# PC 26:0

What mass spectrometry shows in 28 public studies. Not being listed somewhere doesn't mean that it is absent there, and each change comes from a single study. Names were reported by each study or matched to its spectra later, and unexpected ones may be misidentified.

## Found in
- blood serum (Homo sapiens)	5 studies
- blood plasma (Homo sapiens)	5 studies
- blood serum (Rattus norvegicus)	2 studies
- blood plasma (Rattus norvegicus)	2 studies
- blood serum (Bos taurus)	1 study
- HEK293 cells (Homo sapiens)	1 study
- Huh7 cells (Homo sapiens)	1 study
- Huh-7 Lok cells (Homo sapiens)	1 study
- 22Rv1 cells (Homo sapiens)	1 study
- induced pluripotent stem cells (Homo sapiens)	1 study
- pluripotent stem cells (Homo sapiens)	1 study
- definitive endoderm (Homo sapiens)	1 study
- anterior foregut endoderm (Homo sapiens)	1 study
- lung progenitor cells (Homo sapiens)	1 study
- umbilical cord blood plasma (Homo sapiens)	1 study
- cord blood plasma (Homo sapiens)	1 study
- A375 cells (Homo sapiens)	1 study
- MIA PaCa-2 cells (Homo sapiens)	1 study
- blood (Homo sapiens)	1 study
- blood serum (Mus musculus)	1 study
- kidney (Mus musculus)	1 study
- lung airways (Mus musculus)	1 study
- lung (Mus musculus)	1 study
- blood serum (Oncorhynchus mykiss)	1 study
- distal colon (Rattus norvegicus)	1 study
- colon (Rattus norvegicus)	1 study
- intestinal neoplasm (Rattus norvegicus)	1 study

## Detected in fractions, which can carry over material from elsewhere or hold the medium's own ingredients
- endometrial mesenchymal stem cells, culture medium (Homo sapiens)	1 study

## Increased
- lauric acid-rich diet vs normal chow, both with vehicle [plasma of female mice with experimental autoimmune encephalomyelitis]: 800x (n=9)